**Candida albicans orf19.13054 (Methylglyoxal reductase (NADPH-dependent))**

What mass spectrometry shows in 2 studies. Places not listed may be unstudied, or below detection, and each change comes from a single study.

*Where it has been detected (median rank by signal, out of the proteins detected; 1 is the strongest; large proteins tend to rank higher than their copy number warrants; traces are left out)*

bone marrow-derived macrophages (Mus musculus with Candida albicans) [rank 5800 of 9300 (1 study)]

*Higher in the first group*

Lee medium vs YNB minimal medium, in Candida albicans SC5314 cells: 6.9× (n=4)
Spider medium vs YNB minimal medium, in Candida albicans SC5314 cells: 8.8× (n=4)